== Flavobacterium johnsoniae gldJ, GldJ [A5FJM9] ==

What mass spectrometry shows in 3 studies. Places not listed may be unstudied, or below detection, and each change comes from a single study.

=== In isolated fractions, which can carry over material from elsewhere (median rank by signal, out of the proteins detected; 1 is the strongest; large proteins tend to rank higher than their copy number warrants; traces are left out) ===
* cultured cells, membranes — #55 of 1700 (2 studies, 16 to 94)
* cultured cells, outer membrane — #87 of 1800 (1 study)
* cultured cells, soluble fraction — #290 of 2400 (1 study)
* cultured cells, culture medium — #290 of 1200 (1 study)

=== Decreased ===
* outer membrane fraction of Flavobacterium johnsoniae UW101 grown in CYE medium; lolB1 deletion vs wild type: 6.8× (n=5)